SAG-related sequence SRS29A (TGGT1_233450), Toxoplasma gondii

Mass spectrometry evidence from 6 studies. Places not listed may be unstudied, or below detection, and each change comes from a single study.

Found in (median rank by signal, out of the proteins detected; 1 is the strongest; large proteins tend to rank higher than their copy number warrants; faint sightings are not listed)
  tachyzoites: #590 of 4400 (3 studies, 490 to 960)
  cultured cells: #680 of 2600 (1 study)

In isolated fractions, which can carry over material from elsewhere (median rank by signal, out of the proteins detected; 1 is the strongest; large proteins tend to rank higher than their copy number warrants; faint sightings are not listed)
  tachyzoites, vesicle-depleted supernatant: #100 of 510 (1 study)
  tachyzoites, secreted proteins: #170 of 610 (1 study)

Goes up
  1% oxygen vs 21% oxygen, in parasites with wild-type TgPRO [Toxoplasma gondii tachyzoites (RH dKU80 background) complemented with TgPRO, grown in human fibroblasts and isolated]: 1.5-fold (n=3)
  1% oxygen vs 21% oxygen, in parasites with RNA-binding-deficient TgPRO mutant [Toxoplasma gondii tachyzoites (RH dKU80 background) complemented with TgPRO, grown in human fibroblasts and isolated]: 1.3-fold (n=3)